Schizosaccharomyces pombe Importin subunit alpha-2 (imp1)

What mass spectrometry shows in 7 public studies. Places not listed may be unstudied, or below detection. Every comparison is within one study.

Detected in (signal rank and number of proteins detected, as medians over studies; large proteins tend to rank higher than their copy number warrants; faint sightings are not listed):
  cultured cells: #620 of 1800 (4 studies, 230 to 650)

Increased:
  culture medium of Schizosaccharomyces pombe cells grown in defined synthetic medium for 12 h; phosphate starvation for 12 h vs phosphate-replete medium: 2.6-fold (n=3)

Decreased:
  Schizosaccharomyces pombe whole-cell lysates; phosphate-free medium for 12 h vs before starvation: 1.3-fold
  Schizosaccharomyces pombe whole-cell lysates; phosphate-free medium for 24 h vs before starvation: 1.5-fold

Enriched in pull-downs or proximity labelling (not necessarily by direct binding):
  anti-GFP pull-downs from fission yeast cells; Hap2-GFP pull-down vs untagged control: quantified only in Hap2-GFP bait (n=3)